**Mus musculus Predicted gene 1140 (Gm14692) [A2BH01]**

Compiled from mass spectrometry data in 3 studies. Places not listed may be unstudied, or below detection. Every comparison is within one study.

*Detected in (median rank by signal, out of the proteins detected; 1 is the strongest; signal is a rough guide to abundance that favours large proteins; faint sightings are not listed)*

* testis | rank 4900 of 8900 (2 studies, 3500 to 6300)

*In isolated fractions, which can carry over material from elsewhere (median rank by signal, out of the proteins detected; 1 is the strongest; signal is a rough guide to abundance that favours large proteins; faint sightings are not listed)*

* pachytene/diplotene/diakinesis spermatocytes, chromatin | rank 560 of 2000 (1 study)

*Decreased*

* testes of postnatal day 14 mice; Stra8-Cre Rnu11 (U11 snRNA) knockout vs control: 1.6× (n=3)